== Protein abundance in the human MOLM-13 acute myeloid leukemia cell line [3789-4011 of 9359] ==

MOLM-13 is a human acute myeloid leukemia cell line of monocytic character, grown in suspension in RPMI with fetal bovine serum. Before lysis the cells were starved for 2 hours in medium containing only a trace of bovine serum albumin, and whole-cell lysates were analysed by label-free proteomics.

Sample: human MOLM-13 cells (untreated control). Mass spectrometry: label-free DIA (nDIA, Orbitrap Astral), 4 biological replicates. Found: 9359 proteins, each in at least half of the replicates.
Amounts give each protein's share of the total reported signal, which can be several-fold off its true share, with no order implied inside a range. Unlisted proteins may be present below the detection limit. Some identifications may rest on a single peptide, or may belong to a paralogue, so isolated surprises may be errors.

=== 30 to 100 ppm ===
- sn-1-specific diacylglycerol lipase ABHD11 (ABHD11)
- Activity-dependent neuroprotector homeobox protein (ADNP)
- Rho GTPase-activating protein 30 (ARHGAP30)
- BAG family molecular chaperone regulator 1 (BAG1)
- BET1-like protein (BET1L)
- ADP-ribosyl cyclase/cyclic ADP-ribose hydrolase 2 (BST1)
- E3 SUMO-protein ligase CBX4 (CBX4)
- Cdc42 effector protein 4 (CDC42EP4)
- Cyclin-dependent kinase 7 (CDK7)
- Chromodomain-helicase-DNA-binding protein 1 (CHD1)
- Serine/threonine-protein kinase Chk1 (CHEK1)
- Clusterin-like protein 1 (CLUL1)
- Cytochrome c oxidase subunit 7A2-like, mitochondrial (COX7A2L)
- Casein kinase I isoform delta (CSNK1D)
- Cytoplasmic tRNA 2-thiolation protein 2 (CTU2)
- DDB1- and CUL4-associated factor 1 (DCAF1)
- ATP-dependent RNA helicase DHX33 (DHX33)
- Deoxyribonuclease-2-alpha (DNASE2)
- Dedicator of cytokinesis protein 10 (DOCK10)
- Protein DOP1B (DOP1B)
- EF-hand calcium-binding domain-containing protein 3 (EFCAB3)
- Exocyst complex component 5 (EXOC5)
- Exosome complex component RRP46 (EXOSC5)
- Protein FMC1 homolog (FMC1)
- Growth arrest-specific protein 6 (GAS6)
- ADP-ribosylation factor-binding protein GGA1 (GGA1)
- ARF GTPase-activating protein GIT1 (GIT1)
- Guanine nucleotide-binding protein G(I)/G(S)/G(O) subunit gamma-10 (GNG10)
- Glycerol-3-phosphate dehydrogenase 1-like protein (GPD1L)
- Transcription initiation factor IIE subunit beta (GTF2E2)
- General transcription factor IIH subunit 4 (GTF2H4)
- 3-keto-steroid reductase/17-beta-hydroxysteroid dehydrogenase 7 (HSD17B7)
- Phosphatidylinositol 3,4,5-trisphosphate 5-phosphatase 2 (INPPL1)
- Insulin receptor (INSR)
- Leucine-rich alpha-2-glycoprotein (LRG1)
- MORC family CW-type zinc finger protein 3 (MORC3)
- Large ribosomal subunit protein uL10m (MRPL10)
- Translation initiation factor IF-2, mitochondrial (MTIF2)
- Nuclear cap-binding protein subunit 3 (NCBP3)
- Nipped-B-like protein (NIPBL)
- Histone-lysine N-methyltransferase NSD3 (NSD3)
- NEDD8 ultimate buster 1 (NUB1)
- Pre-B-cell leukemia transcription factor-interacting protein 1 (PBXIP1)
- PHD finger protein 23 (PHF23)
- RING-type E3 ubiquitin-protein ligase PPIL2 (PPIL2)
- Pseudouridine-5'-phosphatase (PUDP)
- Ras-related protein Rab-9A (RAB9A)
- Rab GTPase-binding effector protein 2 (RABEP2)
- Ras-related protein Rap-2c (RAP2C)
- RNA-binding protein 7 (RBM7)
- Endophilin-B1 (SH3GLB1)
- Sodium-coupled neutral amino acid symporter 1 (SLC38A1)
- Nuclear body protein SP140-like protein (SP140L)
- Syntaxin-5 (STX5)
- SUZ RNA-binding domain-containing (SZRD1)
- Phosphatidate cytidylyltransferase, mitochondrial (TAMM41)
- Target of Myb1 membrane trafficking protein (TOM1)
- Ubiquitin-conjugating enzyme E2 Z (UBE2Z)
- Regulator of nonsense transcripts 3B (UPF3B)
- Spermatogenesis-defective protein 39 homolog (VIPAS39)
- Palmitoyltransferase ZDHHC13 (ZDHHC13)

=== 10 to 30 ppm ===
- Acyl-CoA-binding domain-containing protein 5 (ACBD5)
- Malonate--CoA ligase ACSF3, mitochondrial (ACSF3)
- Disintegrin and metalloproteinase domain-containing protein 17 (ADAM17)
- RAC-beta serine/threonine-protein kinase (AKT2)
- GDP-Man:Man(3)GlcNAc(2)-PP-Dol alpha-1,2-mannosyltransferase (ALG11)
- Dolichyl pyrophosphate Glc1Man9GlcNAc2 alpha-1,3-glucosyltransferase (ALG8)
- Aminopeptidase N (ANPEP)
- Amyloid beta precursor like protein 2 (APLP2)
- MICOS complex subunit MIC27 (APOOL)
- Aprataxin (APTX)
- Serine/threonine-protein kinase A-Raf (ARAF)
- Rho GTPase-activating protein 35 (ARHGAP35)
- Arf-GAP with SH3 domain, ANK repeat and PH domain-containing protein 1 (ASAP1)
- Activating transcription factor 7-interacting protein 1 (ATF7IP)
- Autophagy-related protein 16-1 (ATG16L1)
- Ataxin-2 (ATXN2)
- BAG family molecular chaperone regulator 5 (BAG5)
- Bridge-like lipid transfer protein family member 3A (BLTP3A)
- Nucleosome-remodeling factor subunit BPTF (BPTF)
- Bromodomain-containing protein 3 (BRD3)
- Calpain-7 (CAPN7)
- Caspase-8 (CASP8)
- Chromobox protein homolog 8 (CBX8)
- CD320 antigen (CD320)
- Cyclin-dependent kinase 4 (CDK4)
- Centromere protein C (CENPC)
- Centrosomal protein 43 (CEP43)
- Cilia- and flagella-associated protein 298 (CFAP298)
- Chromatin assembly factor 1 subunit A (CHAF1A)
- Creatine kinase B-type (CKB)
- CCR4-NOT transcription complex subunit 6 (CNOT6)
- Conserved oligomeric Golgi complex subunit 1 (COG1)
- Conserved oligomeric Golgi complex subunit 8 (COG8)
- COMM domain-containing protein 5 (COMMD5)
- CTD small phosphatase-like protein 2 (CTDSPL2)
- Cytochrome P450 1B1 (CYP1B1)
- Cytochrome P450 20A1 (CYP20A1)
- Probable ATP-dependent RNA helicase DDX28 (DDX28)
- Microprocessor complex subunit DGCR8 (DGCR8)
- Disks large-associated protein 4 (DLGAP4)
- Deoxynucleotidyltransferase terminal-interacting protein 1 (DNTTIP1)
- Protein ecdysoneless homolog (ECD)
- Peroxisomal bifunctional enzyme (EHHADH)
- Endonuclease G, mitochondrial (ENDOG)
- Epiplakin (EPPK1)
- Exocyst complex component 7 (EXOC7)
- Formin-like protein 2 (FMNL2)
- Guanidinoacetate N-methyltransferase (GAMT)
- DNA replication complex GINS protein PSF1 (GINS1)
- Golgin subfamily B member 1 (GOLGB1)
- Golgi reassembly-stacking protein 1 (GORASP1)
- GSK3B-interacting protein (GSKIP)
- E3 ubiquitin-protein ligase HECTD3 (HECTD3)
- Adenosine 5'-monophosphoramidase HINT3 (HINT3)
- Helicase-like transcription factor (HLTF)
- Porphobilinogen deaminase (HMBS)
- Heat shock 70 kDa protein 6 (HSPA6)
- Isoamyl acetate-hydrolyzing esterase 1 homolog (IAH1)
- Iron-sulfur cluster assembly factor IBA57, mitochondrial (IBA57)
- Interferon-induced 35 kDa protein (IFI35)
- Phosphatidylinositide phosphatase SAC2 (INPP5F)
- Inositol 1,4,5-triphosphate receptor associated 2 (IRAG2)
- Inositol-3-phosphate synthase 1 (ISYNA1)
- Kelch repeat and BTB domain-containing protein 11 (KBTBD11)
- Uncharacterized protein KIAA2013 (KIAA2013)
- Protein lin-7 homolog C (LIN7C)
- Leucine-rich repeat and calponin homology domain-containing protein 4 (LRCH4)
- E3 ubiquitin-protein ligase LRSAM1 (LRSAM1)
- Dual specificity mitogen-activated protein kinase kinase 3 (MAP2K3)
- Mitogen-activated protein kinase kinase kinase 4 (MAP3K4)
- Methionine--tRNA ligase, mitochondrial (MARS2)
- Methyl-CpG-binding protein 2 (MECP2)
- Mediator of RNA polymerase II transcription subunit 13-like (MED13L)
- Mitofusin-1 (MFN1)
- Alpha-1,3-mannosyl-glycoprotein 2-beta-N-acetylglucosaminyltransferase (MGAT1)
- Melanoma inhibitory activity protein 2 (MIA2)
- Mesoderm induction early response protein 1 (MIER1)
- 55 kDa erythrocyte membrane protein (MPP1)
- Maestro heat-like repeat-containing protein family member 1 (MROH1)
- DNA mismatch repair protein Msh3 (MSH3)
- Phosphatidylinositol-3,5-bisphosphate 3-phosphatase MTMR2 (MTMR2)
- Methionine synthase (MTR)
- NGFI-A-binding protein 1 (NAB1)
- Condensin-2 complex subunit G2 (NCAPG2)
- Kinetochore protein NDC80 homolog (NDC80)
- Nucleoside diphosphate kinase 3 (NME3)
- NmrA-like family domain-containing protein 1 (NMRAL1)
- Nucleotide triphosphate diphosphatase NUDT15 (NUDT15)
- Diphosphoinositol polyphosphate phosphohydrolase 2 (NUDT4)
- ADP-ribose pyrophosphatase, mitochondrial (NUDT9)
- Numb-like protein (NUMBL)
- Protein OS-9 (OS9)
- Oxysterol-binding protein-related protein 5 (OSBPL5)
- Pantothenate kinase 3 (PANK3)
- PCNA-associated factor (PCLAF)
- Retinal rod rhodopsin-sensitive cGMP 3',5'-cyclic phosphodiesterase subunit delta (PDE6D)
- Platelet-derived growth factor receptor alpha (PDGFRA)
- [Pyruvate dehydrogenase [acetyl-transferring]]-phosphatase 1, mitochondrial (PDP1)
- p53 and DNA damage-regulated protein 1 (PDRG1)
- Phosphatidylinositol 4-kinase type 2-alpha (PI4K2A)
- 1-phosphatidylinositol 3-phosphate 5-kinase (PIKFYVE)
- Phosphatidylinositol 5-phosphate 4-kinase type-2 beta (PIP4K2B)
- Bifunctional polynucleotide phosphatase/kinase (PNKP)
- GDP-fucose protein O-fucosyltransferase 2 (POFUT2)
- Protein O-glucosyltransferase 1 (POGLUT1)
- DNA polymerase epsilon catalytic subunit A (POLE)
- DNA-directed RNA polymerase III subunit RPC4 (POLR3D)
- Ribonuclease P protein subunit p29 (POP4)
- Peptidyl-prolyl cis-trans isomerase-like 3 (PPIL3)
- Protein phosphatase 1B (PPM1B)
- Phostensin (PPP1R18)
- Phosphoribosyltransferase domain-containing protein 1 (PRTFDC1)
- Tyrosine-protein phosphatase non-receptor type 9 (PTPN9)
- Transcriptional regulator QRICH1 (QRICH1)
- Ras-related protein Rab-33A (RAB33A)
- Ras-related protein Rab-33B (RAB33B)
- Rab GTPase-activating protein 1-like (RABGAP1L)
- E3 ubiquitin-protein ligase RAD18 (RAD18)
- RNA-binding motif protein, X-linked 2 (RBMX2)
- Reticulophagy regulator 2 (RETREG2)
- Regulator of hemoglobinization and erythroid cell expansion protein (RHEX)
- E3 ubiquitin-protein transferase RMND5A (RMND5A)
- Runt-related transcription factor 2 (RUNX2)
- DNA-binding protein SATB1 (SATB1)
- SR-related and CTD-associated factor 8 (SCAF8)
- Vesicle-trafficking protein SEC22a (SEC22A)
- SH3 domain-binding protein 1 (SH3BP1)
- E3 ubiquitin-protein ligase SHPRH (SHPRH)
- Cationic amino acid transporter 2 (SLC7A2)
- Histone-lysine N-methyltransferase SMYD3 (SMYD3)
- Splicing regulatory glutamine/lysine-rich protein 1 (SREK1)
- Signal recognition particle 19 kDa protein (SRP19)
- Signal transducing adapter molecule 2 (STAM2)
- STING ER exit protein (STEEP1)
- Syntaxin-4 (STX4)
- Syntaxin-8 (STX8)
- Polycomb protein SUZ12 (SUZ12)
- Pre-mRNA-splicing factor SYF2 (SYF2)
- Synergin gamma (SYNRG)
- tRNA (guanosine(18)-2'-O)-methyltransferase TARBP1 (TARBP1)
- Telomeric repeat-binding factor 2 (TERF2)
- Transcription factor Dp-1 (TFDP1)
- Mitochondrial import inner membrane translocase subunit Tim17-B (TIMM17B)
- Transducin-like enhancer protein 3 (TLE3)
- Bax inhibitor 1 (TMBIM6)
- Transmembrane protein 256 (TMEM256)
- Transmembrane protein 70, mitochondrial (TMEM70)
- Tumor necrosis factor alpha-induced protein 8-like protein 2 (TNFAIP8L2)
- Trinucleotide repeat-containing gene 18 protein (TNRC18)
- TOX high mobility group box family member 4 (TOX4)
- Activating signal cointegrator 1 (TRIP4)
- Tetratricopeptide repeat protein 9C (TTC9C)
- TYRO protein tyrosine kinase-binding protein (TYROBP)
- E3 ubiquitin-protein ligase UBR2 (UBR2)
- Unconventional prefoldin RPB5 interactor 1 (URI1)
- Tryptophan--tRNA ligase, mitochondrial (WARS2)
- Protein yippee-like 5 (YPEL5)
- E3 ubiquitin-protein ligase ZFP91 (ZFP91)
- Zinc finger MYM-type protein 2 (ZMYM2)
- Cytoplasmic 60S subunit biogenesis factor ZNF622 (ZNF622)
- Zinc-regulated GTPase metalloprotein activator 1A (ZNG1A)
- Zinc finger HIT domain-containing protein 2 (ZNHIT2)